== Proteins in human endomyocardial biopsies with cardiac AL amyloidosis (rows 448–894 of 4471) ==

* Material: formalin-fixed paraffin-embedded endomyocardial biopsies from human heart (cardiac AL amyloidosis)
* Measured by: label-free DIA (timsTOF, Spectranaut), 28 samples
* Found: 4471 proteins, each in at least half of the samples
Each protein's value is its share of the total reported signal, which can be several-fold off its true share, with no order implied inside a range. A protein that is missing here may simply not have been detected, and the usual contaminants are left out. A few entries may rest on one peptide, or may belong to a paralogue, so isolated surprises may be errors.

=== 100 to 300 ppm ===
gene	accession	protein
A2M	P01023	Alpha-2-macroglobulin
ABHD10	Q9NUJ1	Palmitoyl-protein thioesterase ABHD10, mitochondrial
ACAA1	P09110	3-ketoacyl-CoA thiolase, peroxisomal
ACADS	P16219	Short-chain specific acyl-CoA dehydrogenase, mitochondrial
ACADSB	P45954	Short/branched chain specific acyl-CoA dehydrogenase, mitochondrial
ACO1	P21399	Cytoplasmic aconitate hydratase
ACP1	P24666	Low molecular weight phosphotyrosine protein phosphatase
ACSS1	Q9NUB1	Acetyl-coenzyme A synthetase 2-like, mitochondrial
ACTR1A	P61163	Alpha-centractin
ACTR1B	P42025	Beta-centractin
ADH5	P11766	Alcohol dehydrogenase class-3
ADSS1	Q8N142	Adenylosuccinate synthetase isozyme 1
AGL	P35573	Glycogen debranching enzyme
AGRN	O00468	Agrin
AHCY	P23526	Adenosylhomocysteinase
AK2	P54819	Adenylate kinase 2, mitochondrial
AK4	P27144	Adenylate kinase 4, mitochondrial
AKR7A2	O43488	Aflatoxin B1 aldehyde reductase member 2
ALDH5A1	P51649	Succinate-semialdehyde dehydrogenase, mitochondrial
ALDH7A1	P49419	Alpha-aminoadipic semialdehyde dehydrogenase
AMBP	P02760	Protein AMBP
ANXA3	P12429	Annexin A3
ANXA7	P20073	Annexin A7
AP2A1	O95782	AP-2 complex subunit alpha-1
APOC1	P02654	Apolipoprotein C-I
APRT	P07741	Adenine phosphoribosyltransferase
ARF1	P84077	ADP-ribosylation factor 1
ARHGAP1	Q07960	Rho GTPase-activating protein 1
ASAH1	Q13510	Acid ceramidase
ASB6	Q9NWX5	Ankyrin repeat and SOCS box protein 6
ASPN	Q9BXN1	Asporin
ATAD1	Q8NBU5	Outer mitochondrial transmembrane helix translocase
ATP1A1	P05023	Sodium/potassium-transporting ATPase subunit alpha-1
ATP1B1	P05026	Sodium/potassium-transporting ATPase subunit beta-1
ATP2A3	Q93084	Sarcoplasmic/endoplasmic reticulum calcium ATPase 3
AUH	Q13825	Methylglutaconyl-CoA hydratase, mitochondrial
AZGP1	P25311	Zinc-alpha-2-glycoprotein
BAG3	O95817	BAG family molecular chaperone regulator 3
BCAM	P50895	Basal cell adhesion molecule
BCAT2	O15382	Branched-chain-amino-acid aminotransferase, mitochondrial
BCKDHA	P12694	2-oxoisovalerate dehydrogenase subunit alpha, mitochondrial
BCS1L	Q9Y276	Mitochondrial chaperone BCS1
BLVRB	P30043	Flavin reductase (NADPH)
BZW2	Q9Y6E2	eIF5-mimic protein 1
C1QBP	Q07021	Complement component 1 Q subcomponent-binding protein, mitochondrial
C1QC	P02747	Complement C1q subcomponent subunit C
C4A	P0C0L4	Complement C4-A
C5	P01031	Complement C5
C8G	P07360	Complement component C8 gamma chain
CA1	P00915	Carbonic anhydrase 1
CALD1	Q05682	Caldesmon
CALR	P27797	Calreticulin
CALU	O43852	Calumenin
CAMK2B	Q13554	Calcium/calmodulin-dependent protein kinase type II subunit beta
CAMK2D	Q13557	Calcium/calmodulin-dependent protein kinase type II subunit delta
CANX	P27824	Calnexin
CAPN2	P17655	Calpain-2 catalytic subunit
CAT	P04040	Catalase
CAVIN2	O95810	Caveolae-associated protein 2
CAVIN3	Q969G5	Caveolae-associated protein 3
CCDC141	Q6ZP82	Coiled-coil domain-containing protein 141
CCDC80	Q76M96	Coiled-coil domain-containing protein 80
CCN1	O00622	CCN family member 1
CCNA1	P78396	Cyclin-A1
CCT2	P78371	T-complex protein 1 subunit beta
CCT3	P49368	T-complex protein 1 subunit gamma
CCT6A	P40227	T-complex protein 1 subunit zeta
CCT8	P50990	T-complex protein 1 subunit theta
CD151	P48509	CD151 antigen
CD36	P16671	Platelet glycoprotein 4
CD59	P13987	CD59 glycoprotein
CDH1	P12830	Cadherin-1
CFH	P08603	Complement factor H
CFHR1	Q03591	Complement factor H-related protein 1
CISD1	Q9NZ45	CDGSH iron-sulfur domain-containing protein 1
CLEC3B	P05452	Tetranectin
CLIC1	O00299	Chloride intracellular channel protein 1
CLTB	P09497	Clathrin light chain B
CLTC	Q00610	Clathrin heavy chain 1
CLTCL1	P53675	Clathrin heavy chain 2
CMC1	Q7Z7K0	COX assembly mitochondrial protein homolog
CNDP2	Q96KP4	Cytosolic non-specific dipeptidase
COA3	Q9Y2R0	Cytochrome c oxidase assembly factor 3 homolog, mitochondrial
COL12A1	Q99715	Collagen alpha-1(XII) chain
COL14A1	Q05707	Collagen alpha-1(XIV) chain
COL5A3	P25940	Collagen alpha-3(V) chain
COQ6	Q9Y2Z9	Ubiquinone biosynthesis monooxygenase COQ6, mitochondrial
CPA3	P15088	Mast cell carboxypeptidase A
CPB2	Q96IY4	Carboxypeptidase B2
CPNE3	O75131	Copine-3
CPNE8	Q86YQ8	Copine-8
CRAT	P43155	Carnitine O-acetyltransferase
CSRP3	P50461	Cysteine and glycine-rich protein 3
CSTB	P04080	Cystatin-B
CTNNA2	P26232	Catenin alpha-2
CTTN	Q14247	Src substrate cortactin
CUTA	O60888	Protein CutA
CXCL12	P48061	Stromal cell-derived factor 1
DAD1	P61803	Dolichyl-diphosphooligosaccharide--protein glycosyltransferase subunit DAD1
DAG1	Q14118	Dystroglycan 1
DBI	P07108	Acyl-CoA-binding protein
DBT	P11182	Lipoamide acyltransferase component of branched-chain alpha-keto acid dehydrogenase complex, mitochondrial
DDOST	P39656	Dolichyl-diphosphooligosaccharide--protein glycosyltransferase 48 kDa subunit
DDX1	Q92499	ATP-dependent RNA helicase DDX1
DDX39B	Q13838	Spliceosome RNA helicase DDX39B
DDX5	P17844	Probable ATP-dependent RNA helicase DDX5
DGLUCY	Q7Z3D6	D-glutamate cyclase, mitochondrial
DNM1L	O00429	Dynamin-1-like protein
DOCK8	Q8NF50	Dedicator of cytokinesis protein 8
DPYSL2	Q16555	Dihydropyrimidinase-related protein 2
DPYSL3	Q14195	Dihydropyrimidinase-related protein 3
DSG2	Q14126	Desmoglein-2
DSTN	P60981	Destrin
DTNA	Q9Y4J8	Dystrobrevin alpha
DUSP3	P51452	Dual specificity protein phosphatase 3
DYNC1H1	Q14204	Cytoplasmic dynein 1 heavy chain 1
DYNLL1	P63167	Dynein light chain 1, cytoplasmic
DYSF	O75923	Dysferlin
ECHDC1	Q9NTX5	Ethylmalonyl-CoA decarboxylase
ECI2	O75521	Enoyl-CoA delta isomerase 2
EEF1D	P29692	Elongation factor 1-delta
EHD3	Q9NZN3	EH domain-containing protein 3
EIF4H	Q15056	Eukaryotic translation initiation factor 4H
ERO1A	Q96HE7	ERO1-like protein alpha
ESD	P10768	S-formylglutathione hydrolase
EZR	P15311	Ezrin
FABP5	Q01469	Fatty acid-binding protein 5
FAHD1	Q6P587	Oxaloacetate tautomerase FAHD1, mitochondrial
FAHD2A	Q96GK7	Oxaloacetate tautomerase FAHD2A, mitochondrial
FAM162A	Q96A26	Protein FAM162A
FBLN5	Q9UBX5	Fibulin-5
FERMT2	Q96AC1	Fermitin family homolog 2
FKBP2	P26885	Peptidyl-prolyl cis-trans isomerase FKBP2
FLNA	P21333	Filamin-A
FUNDC2	Q9BWH2	FUN14 domain-containing protein 2
GANAB	Q14697	Neutral alpha-glucosidase AB
GATD3	P0DPI2	Glutamine amidotransferase-like class 1 domain-containing protein 3, mitochondrial
GBE1	Q04446	1,4-alpha-glucan-branching enzyme
GCDH	Q92947	Glutaryl-CoA dehydrogenase, mitochondrial
GDI2	P50395	Rab GDP dissociation inhibitor beta
GET3	O43681	ATPase GET3
GHITM	Q9H3K2	Growth hormone-inducible transmembrane protein
GLO1	Q04760	Lactoylglutathione lyase
GLRX	P35754	Glutaredoxin-1
GNA11	P29992	Guanine nucleotide-binding protein subunit alpha-11
GNAI2	P04899	Guanine nucleotide-binding protein G(i) subunit alpha-2
GNAS	P63092	Guanine nucleotide-binding protein G(s) subunit alpha isoforms short
GNB2	P62879	Guanine nucleotide-binding protein G(I)/G(S)/G(T) subunit beta-2
GRHPR	Q9UBQ7	Glyoxylate reductase/hydroxypyruvate reductase
GSR	P00390	Glutathione reductase, mitochondrial
GSTM2	P28161	Glutathione S-transferase Mu 2
GSTM3	P21266	Glutathione S-transferase Mu 3
H1-0	P07305	Histone H1.0
H1-2	P16403	Histone H1.2
H2AC20/H2AC18	Q16777	Histone H2A type 2-C
H2AC21	Q8IUE6	Histone H2A type 2-B
H2AZ1/H2AZ2	P0C0S5	Histone H2A.Z
HAGH	Q16775	Hydroxyacylglutathione hydrolase, mitochondrial
HDHD5	Q9BXW7	Haloacid dehalogenase-like hydrolase domain-containing 5
HHATL	Q9HCP6	Protein-cysteine N-palmitoyltransferase HHAT-like protein
HIGD1A	Q9Y241	HIG1 domain family member 1A, mitochondrial
HLA-A	P04439	HLA class I histocompatibility antigen, A alpha chain
HNRNPA1	P09651	Heterogeneous nuclear ribonucleoprotein A1
HNRNPC	P07910	Heterogeneous nuclear ribonucleoproteins C1/C2
HNRNPD	Q14103	Heterogeneous nuclear ribonucleoprotein D0
HNRNPH1	P31943	Heterogeneous nuclear ribonucleoprotein H
HNRNPM	P52272	Heterogeneous nuclear ribonucleoprotein M
HNRNPR	O43390	Heterogeneous nuclear ribonucleoprotein R
HNRNPU	Q00839	Heterogeneous nuclear ribonucleoprotein U
HP	P00738	Haptoglobin
HP1BP3	Q5SSJ5	Heterochromatin protein 1-binding protein 3
HRG	P04196	Histidine-rich glycoprotein
HSD17B10	Q99714	3-hydroxyacyl-CoA dehydrogenase type-2
HSDL2	Q6YN16	Hydroxysteroid dehydrogenase-like protein 2
HSP90AB2P	Q58FF8	Putative heat shock protein HSP 90-beta 2
HSP90B1	P14625	Endoplasmin
HSPA4	P34932	Heat shock 70 kDa protein 4
HSPB3	Q12988	Heat shock protein beta-3
HSPD1	P10809	60 kDa heat shock protein, mitochondrial
HSPE1	P61604	10 kDa heat shock protein, mitochondrial
HTRA1	Q92743	Serine protease HTRA1
IARS2	Q9NSE4	Isoleucine--tRNA ligase, mitochondrial
IDH3B	O43837	Isocitrate dehydrogenase [NAD] subunit beta, mitochondrial
IDH3G	P51553	Isocitrate dehydrogenase [NAD] subunit gamma, mitochondrial
IGHG3	P01860	Immunoglobulin heavy constant gamma 3
IGHG4	P01861	Immunoglobulin heavy constant gamma 4
IGHV1-2	P23083	Immunoglobulin heavy variable 1-2
IGKV3-11	P04433	Immunoglobulin kappa variable 3-11
IGKV3-20	P01619	Immunoglobulin kappa variable 3-20
ILK	Q13418	Scaffold protein ILK
ISOC1	Q96CN7	Isochorismatase domain-containing protein 1
ITGB1	P05556	Integrin beta-1
ITIH1	P19827	Inter-alpha-trypsin inhibitor heavy chain H1
ITIH2	P19823	Inter-alpha-trypsin inhibitor heavy chain H2
ITIH3	Q06033	Inter-alpha-trypsin inhibitor heavy chain H3
ITIH4	Q14624	Inter-alpha-trypsin inhibitor heavy chain H4
IVD	P26440	Isovaleryl-CoA dehydrogenase, mitochondrial
JPH2	Q9BR39	Junctophilin-2
KCNC1	P48547	Voltage-gated potassium channel KCNC1
KGD4	P82909	Alpha-ketoglutarate dehydrogenase component 4
KHDRBS1	Q07666	KH domain-containing, RNA-binding, signal transduction-associated protein 1
KNG1	P01042	Kininogen-1
KPNB1	Q14974	Importin subunit beta-1
LAMA4	Q16363	Laminin subunit alpha-4
LANCL1	O43813	Glutathione S-transferase LANCL1
LAP3	P28838	Cytosol aminopeptidase
LDHD	Q86WU2	Probable D-lactate dehydrogenase, mitochondrial
LETM1	O95202	Mitochondrial proton/calcium exchanger protein
LGALS3	P17931	Galectin-3
LMNB2	Q03252	Lamin-B2
LPCAT4	Q643R3	Lysophospholipid acyltransferase LPCAT4
LPL	P06858	Lipoprotein lipase
LRPPRC	P42704	Leucine-rich PPR motif-containing protein, mitochondrial
LYPLA1	O75608	Acyl-protein thioesterase 1
LYPLAL1	Q5VWZ2	Lysophospholipase-like protein 1
MACROD1	Q9BQ69	ADP-ribose glycohydrolase MACROD1
MACROH2A1	O75367	Core histone macro-H2A.1
MAP4	P27816	Microtubule-associated protein 4
MATR3	P43243	Matrin-3
MCCC1	Q96RQ3	Methylcrotonoyl-CoA carboxylase subunit alpha, mitochondrial
MCCC2	Q9HCC0	Methylcrotonoyl-CoA carboxylase beta chain, mitochondrial
ME2	P23368	NAD-dependent malic enzyme, mitochondrial
MFAP2	P55001	Microfibrillar-associated protein 2
MGP	P08493	Matrix Gla protein
MLIP	Q5VWP3	Muscular LMNA-interacting protein
MPC1	Q9Y5U8	Mitochondrial pyruvate carrier 1
MPC2	O95563	Mitochondrial pyruvate carrier 2
MRPL40	Q9NQ50	Large ribosomal subunit protein mL40
MT-ATP8	P03928	ATP synthase F(0) complex subunit 8
MT-CO3	P00414	Cytochrome c oxidase subunit 3
MT-ND1	P03886	NADH-ubiquinone oxidoreductase chain 1
MT-ND3	P03897	NADH-ubiquinone oxidoreductase chain 3
MT-ND5	P03915	NADH-ubiquinone oxidoreductase chain 5
MT-ND6	P03923	NADH-ubiquinone oxidoreductase chain 6
MTCH2	Q9Y6C9	Mitochondrial carrier homolog 2
MTHFD1	P11586	C-1-tetrahydrofolate synthase, cytoplasmic
MTX2	O75431	Metaxin-2
MYADM	Q96S97	Myeloid-associated differentiation marker
MYH10	P35580	Myosin-10
MYH2	Q9UKX2	Myosin-2
MYH4	Q9Y623	Myosin-4
MYH9	P35579	Myosin-9
MYL6	P60660	Myosin light polypeptide 6
MYO1C	O00159	Unconventional myosin-Ic
NAXE	Q8NCW5	NAD(P)H-hydrate epimerase
NCEH1	Q6PIU2	Neutral cholesterol ester hydrolase 1
NCOA5	Q9HCD5	Nuclear receptor coactivator 5
NDUFA3	O95167	NADH dehydrogenase [ubiquinone] 1 alpha subcomplex subunit 3
NDUFA6	P56556	NADH dehydrogenase [ubiquinone] 1 alpha subcomplex subunit 6
NDUFA7	O95182	NADH dehydrogenase [ubiquinone] 1 alpha subcomplex subunit 7
NDUFAB1	O14561	Acyl carrier protein, mitochondrial
NDUFAF3	Q9BU61	NADH dehydrogenase [ubiquinone] 1 alpha subcomplex assembly factor 3
NDUFB1	O75438	NADH dehydrogenase [ubiquinone] 1 beta subcomplex subunit 1
NDUFB11	Q9NX14	NADH dehydrogenase [ubiquinone] 1 beta subcomplex subunit 11, mitochondrial
NDUFB5	O43674	NADH dehydrogenase [ubiquinone] 1 beta subcomplex subunit 5, mitochondrial
NDUFS4	O43181	NADH dehydrogenase [ubiquinone] iron-sulfur protein 4, mitochondrial
NDUFS6	O75380	NADH dehydrogenase [ubiquinone] iron-sulfur protein 6, mitochondrial
NDUFV3	P56181	NADH dehydrogenase [ubiquinone] flavoprotein 3, mitochondrial
NEXN	Q0ZGT2	Nexilin
NIPSNAP3B	Q9BS92	Protein NipSnap homolog 3B
NLRX1	Q86UT6	NLR family member X1
NME2	P22392	Nucleoside diphosphate kinase B
NPEPPS	P55786	Puromycin-sensitive aminopeptidase
NRAP	Q86VF7	Nebulin-related-anchoring protein
OAF	Q86UD1	Out at first protein homolog
OBSCN	Q5VST9	Obscurin
OCIAD1	Q9NX40	OCIA domain-containing protein 1
OGN	P20774	Mimecan
OLA1	Q9NTK5	Obg-like ATPase 1
OPA1	O60313	Dynamin-like GTPase OPA1, mitochondrial
OPA3	Q9H6K4	Optic atrophy 3 protein
OXCT1	P55809	Succinyl-CoA:3-ketoacid coenzyme A transferase 1, mitochondrial
P4HB	P07237	Protein disulfide-isomerase
PACSIN3	Q9UKS6	Protein kinase C and casein kinase substrate in neurons protein 3
PALMD	Q9NP74	Palmdelphin
PARK7	Q99497	Parkinson disease protein 7
PARVA	Q9NVD7	Alpha-parvin
PCBP2	Q15366	Poly(rC)-binding protein 2
PCCB	P05166	Propionyl-CoA carboxylase beta chain, mitochondrial
PCMT1	P22061	Protein-L-isoaspartate(D-aspartate) O-methyltransferase
PCOLCE	Q15113	Procollagen C-endopeptidase enhancer 1
PDHX	O00330	Pyruvate dehydrogenase protein X component, mitochondrial
PDIA3	P30101	Protein disulfide-isomerase A3
PDIA6	Q15084	Protein disulfide-isomerase A6
PDK1	Q15118	[Pyruvate dehydrogenase (acetyl-transferring)] kinase isozyme 1, mitochondrial
PGAM2	P15259	Phosphoglycerate mutase 2
PGM1	P36871	Phosphoglucomutase-1
PGRMC2	O15173	Membrane-associated progesterone receptor component 2
PLG	P00747	Plasminogen
PLIN4	Q96Q06	Perilipin-4
PMPCB	O75439	Mitochondrial-processing peptidase subunit beta
PODN	Q7Z5L7	Podocan
PPIB	P23284	Peptidyl-prolyl cis-trans isomerase B
PPL	O60437	Periplakin
PPP1CA	P62136	Serine/threonine-protein phosphatase PP1-alpha catalytic subunit
PPP1CB	P62140	Serine/threonine-protein phosphatase PP1-beta catalytic subunit
PPP1R12B	O60237	Protein phosphatase 1 regulatory subunit 12B
PPP2CB	P62714	Serine/threonine-protein phosphatase 2A catalytic subunit beta isoform
PPP2R1A	P30153	Serine/threonine-protein phosphatase 2A 65 kDa regulatory subunit A alpha isoform
PRKACA	P17612	cAMP-dependent protein kinase catalytic subunit alpha
PRKAR1A	P10644	cAMP-dependent protein kinase type I-alpha regulatory subunit
PRKAR2A	P13861	cAMP-dependent protein kinase type II-alpha regulatory subunit
PSAP	P07602	Prosaposin
PSMA1	P25786	Proteasome subunit alpha type-1
PSMA4	P25789	Proteasome subunit alpha type-4
PSMB2	P49721	Proteasome subunit beta type-2
PSMB5	P28074	Proteasome subunit beta type-5
PSMB6	P28072	Proteasome subunit beta type-6
PSMC3	P17980	26S proteasome regulatory subunit 6A
PSME1	Q06323	Proteasome activator complex subunit 1
PTGDS	P41222	Prostaglandin-H2 D-isomerase
PTGFRN	Q9P2B2	Prostaglandin F2 receptor negative regulator
PTK2B	Q14289	Protein-tyrosine kinase 2-beta
PURA	Q00577	Transcriptional activator protein Pur-alpha
QSOX1	O00391	Sulfhydryl oxidase 1
RAB10	P61026	Ras-related protein Rab-10
RAB14	P61106	Ras-related protein Rab-14
RAB1B	Q9H0U4	Ras-related protein Rab-1B
RAB21	Q9UL25	Ras-related protein Rab-21
RAB5A	P20339	Ras-related protein Rab-5A
RAB7A	P51149	Ras-related protein Rab-7a
RAC1	P63000	Ras-related C3 botulinum toxin substrate 1
RAN	P62826	GTP-binding nuclear protein Ran
RBMX	P38159	RNA-binding motif protein, X chromosome
RDH13	Q8NBN7	Retinol dehydrogenase 13
REEP5	Q00765	Receptor expression-enhancing protein 5
RNH1	P13489	Ribonuclease inhibitor
RPL10	P27635	Large ribosomal subunit protein uL16
RPL10A	P62906	Large ribosomal subunit protein uL1
RPL11	P62913	Large ribosomal subunit protein uL5
RPL12	P30050	Large ribosomal subunit protein uL11
RPL13	P26373	Large ribosomal subunit protein eL13
RPL13A	P40429	Large ribosomal subunit protein uL13
RPL14	P50914	Large ribosomal subunit protein eL14
RPL15	P61313	Large ribosomal subunit protein eL15
RPL18	Q07020	Large ribosomal subunit protein eL18
RPL19	P84098	Large ribosomal subunit protein eL19
RPL22	P35268	Large ribosomal subunit protein eL22
RPL23	P62829	Large ribosomal subunit protein uL14
RPL23A	P62750	Large ribosomal subunit protein uL23
RPL26	P61254	Large ribosomal subunit protein uL24
RPL27	P61353	Large ribosomal subunit protein eL27
RPL31	P62899	Large ribosomal subunit protein eL31
RPL32	P62910	Large ribosomal subunit protein eL32
RPL35	P42766	Large ribosomal subunit protein uL29
RPL4	P36578	Large ribosomal subunit protein uL4
RPL6	Q02878	Large ribosomal subunit protein eL6
RPL7	P18124	Large ribosomal subunit protein uL30
RPL7A	P62424	Large ribosomal subunit protein eL8
RPL8	P62917	Large ribosomal subunit protein uL2
RPLP0	P05388	Large ribosomal subunit protein uL10
RPLP1	P05386	Large ribosomal subunit protein P1
RPLP2	P05387	Large ribosomal subunit protein P2
RPN1	P04843	Dolichyl-diphosphooligosaccharide--protein glycosyltransferase subunit 1
RPN2	P04844	Dolichyl-diphosphooligosaccharide--protein glycosyltransferase subunit 2
RPS10	P46783	Small ribosomal subunit protein eS10
RPS11	P62280	Small ribosomal subunit protein uS17
RPS15A	P62244	Small ribosomal subunit protein uS8
RPS16	P62249	Small ribosomal subunit protein uS9
RPS19	P39019	Small ribosomal subunit protein eS19
RPS23	P62266	Small ribosomal subunit protein uS12
RPS25	P62851	Small ribosomal subunit protein eS25
RPS4X	P62701	Small ribosomal subunit protein eS4, X isoform
RPS5	P46782	Small ribosomal subunit protein uS7
RPS6	P62753	Small ribosomal subunit protein eS6
RPS7	P62081	Small ribosomal subunit protein eS7
RTN4	Q9NQC3	Reticulon-4
S100A4	P26447	Protein S100-A4
S100A8	P05109	Protein S100-A8
S100A9	P06702	Protein S100-A9
SCCPDH	Q8NBX0	Saccharopine dehydrogenase-like oxidoreductase
SELENBP1	Q13228	Methanethiol oxidase
SELENOO	Q9BVL4	Protein adenylyltransferase SelO, mitochondrial
SELENOP	P49908	Selenoprotein P
SERPINA1	P01009	Alpha-1-antitrypsin
SERPINC1	P01008	Antithrombin-III
SERPINE2	P07093	Glia-derived nexin
SERPINF1	P36955	Pigment epithelium-derived factor
SERPING1	P05155	Plasma protease C1 inhibitor
SERPINH1	P50454	Serpin H1
SFPQ	P23246	Splicing factor, proline- and glutamine-rich
SGCB	Q16585	Beta-sarcoglycan
SGCD	Q92629	Delta-sarcoglycan
SH3BGR	P55822	SH3 domain-binding glutamic acid-rich protein
SIRT5	Q9NXA8	NAD-dependent protein deacylase sirtuin-5, mitochondrial
SLC25A20	O43772	Mitochondrial carnitine/acylcarnitine carrier protein
SLC25A6	P12236	ADP/ATP translocase 3
SLC4A1	P02730	Band 3 anion transport protein
SLC8A1	P32418	Sodium/calcium exchanger 1
SMIM20	Q8N5G0	Small integral membrane protein 20
SMPX	Q9UHP9	Small muscular protein
SNRPD1	P62314	Small nuclear ribonucleoprotein Sm D1
SNRPD3	P62318	Small nuclear ribonucleoprotein Sm D3
SNTA1	Q13424	Alpha-1-syntrophin
SPON1	Q9HCB6	Spondin-1
SPTB	P11277	Spectrin beta chain, erythrocytic
SRI	P30626	Sorcin
SRPX2	O60687	Sushi repeat-containing protein SRPX2
SRSF1	Q07955	Serine/arginine-rich splicing factor 1
SRSF3	P84103	Serine/arginine-rich splicing factor 3
SSBP1	Q04837	Single-stranded DNA-binding protein, mitochondrial
SSPN	Q14714	Sarcospan
STBD1	O95210	Starch-binding domain-containing protein 1
STIP1	P31948	Stress-induced-phosphoprotein 1
STOM	P27105	Stomatin
STOML2	Q9UJZ1	Stomatin-like protein 2, mitochondrial
SUCLG1	P53597	Succinate--CoA ligase [ADP/GDP-forming] subunit alpha, mitochondrial
SYNCRIP	O60506	Heterogeneous nuclear ribonucleoprotein Q
SYNPO2	Q9UMS6	Synaptopodin-2
SYPL1	Q16563	Synaptophysin-like protein 1
TAGLN2	P37802	Transgelin-2
TAX1BP3	O14907	Tax1-binding protein 3
TCP1	P17987	T-complex protein 1 subunit alpha
TFAP4	Q01664	Transcription factor AP-4
THBS4	P35443	Thrombospondin-4
TIMM13	Q9Y5L4	Mitochondrial import inner membrane translocase subunit Tim13
TINAGL1	Q9GZM7	Tubulointerstitial nephritis antigen-like
TLN1	Q9Y490	Talin-1
TLN2	Q9Y4G6	Talin-2
TMEM126A	Q9H061	Transmembrane protein 126A
TMEM182	Q6ZP80	Transmembrane protein 182
TNNI1	P19237	Troponin I, slow skeletal muscle
TNS1	Q9HBL0	Tensin-1
TNXB	P22105	Tenascin-X
TOP1	P11387	DNA topoisomerase 1
TPM2	P07951	Tropomyosin beta chain
TPM4	P67936	Tropomyosin alpha-4 chain
TRADD	Q15628	Tumor necrosis factor receptor type 1-associated DEATH domain protein
TRAP1	Q12931	Heat shock protein 75 kDa, mitochondrial
TST	Q16762	Thiosulfate sulfurtransferase
TUBA1C	Q9BQE3	Tubulin alpha-1C chain
TUBA3C/TUBA3D	P0DPH7	Tubulin alpha-3C chain
TUBA8	Q9NY65	Tubulin alpha-8 chain
TUBB3	Q13509	Tubulin beta-3 chain
TUBB6	Q9BUF5	Tubulin beta-6 chain
TXN	P10599	Thioredoxin
UBA1	P22314	Ubiquitin-like modifier-activating enzyme 1
UBE2N	P61088	Ubiquitin-conjugating enzyme E2 N
UBE2V1	Q13404	Ubiquitin-conjugating enzyme E2 variant 1
USP5	P45974	Ubiquitin carboxyl-terminal hydrolase 5
VAPB	O95292	Vesicle-associated membrane protein-associated protein B/C
VAT1	Q99536	Synaptic vesicle membrane protein VAT-1 homolog
VPS35	Q96QK1	Vacuolar protein sorting-associated protein 35
VWF	P04275	von Willebrand factor
XRCC6	P12956	X-ray repair cross-complementing protein 6
YWHAG	P61981	14-3-3 protein gamma
YWHAQ	P27348	14-3-3 protein theta